## MYL1, myosin light chain 1/3, skeletal muscle isoform, Sus scrofa

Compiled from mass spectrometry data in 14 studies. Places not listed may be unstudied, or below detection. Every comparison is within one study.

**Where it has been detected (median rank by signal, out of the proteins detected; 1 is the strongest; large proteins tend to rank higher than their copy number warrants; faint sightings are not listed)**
* skeletal muscle [#1 of 780 (1 study)]
* fermented sausage (Sus scrofa with Lactococcus lactis) [#2 of 1900 (1 study)]
* skeletal muscle [#4 of 1900 (2 studies, 2 to 5)]
* glomerulus [#110 of 1400 (1 study)]
* heart [#190 of 2400 (1 study)]
* right ventricle [#520 of 5000 (1 study)]
* heart left ventricle [#440 of 2400 (2 studies, 420 to 450)]
* artery [#630 of 2100 (1 study)]
* left ventricle [#1300 of 5000 (1 study)]
* lung [#1500 of 6100 (1 study)]
* right atrium [#1400 of 5200 (1 study)]
* blood plasma [#650 of 1000 (1 study)]
* breast [#1100 of 2200 (1 study)]
* anterior pituitary cells [#2700 of 6400 (1 study)]
* left atrium [#2700 of 5200 (1 study)]

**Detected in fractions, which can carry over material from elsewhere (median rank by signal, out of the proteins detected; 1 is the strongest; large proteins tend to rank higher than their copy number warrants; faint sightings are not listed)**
* stomach, extracellular matrix [#50 of 560 (1 study)]
* artery, decellularized extracellular matrix [#150 of 2400 (1 study)]

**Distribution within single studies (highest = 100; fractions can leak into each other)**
* right ventricle 100, left ventricle 24, right atrium 14, left atrium 4

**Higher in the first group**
* storage at -2 C for 25 days vs fresh [exudate from pork longissimus lumborum muscle, peptides below 10 kDa]: 58-fold (n=3)
* storage at 4 C for 15 days vs fresh [exudate from pork longissimus lumborum muscle, peptides below 10 kDa]: 66-fold (n=3)
* storage at 25 C for 15 hours vs fresh [exudate from pork longissimus lumborum muscle, peptides below 10 kDa]: 13-fold (n=3)
* adult pig vs piglet source tissue [decellularized stomach extracellular matrix from pigs]: quantified only in adult pig (n=3)

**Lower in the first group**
* Duchenne muscular dystrophy model (DMD exon 52 deletion) vs wild type [skeletal muscle (tibialis cranialis) of 3.5-month-old pigs]: 2.4-fold (n=3)

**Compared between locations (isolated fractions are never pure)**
* left atrium vs left ventricle [heart tissue biopsies of pigs]: 4.4-fold lower (n=3)
* right atrium vs right ventricle [heart tissue biopsies of pigs]: 5.6-fold lower (n=3)